## Equus caballus PLEKHF1 – Pleckstrin homology and FYVE domain containing 1

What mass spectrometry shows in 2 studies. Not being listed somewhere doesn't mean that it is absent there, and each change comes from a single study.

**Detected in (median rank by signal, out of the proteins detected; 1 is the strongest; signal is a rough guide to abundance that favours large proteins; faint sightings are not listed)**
* articular cartilage [rank 1600 of 3000 (1 study)]
* deep digital flexor tendon [rank 1900 of 3900 (1 study)]
* common digital extensor tendon [rank 2000 of 3800 (1 study)]
* superficial digital flexor tendon [rank 2200 of 4600 (1 study)]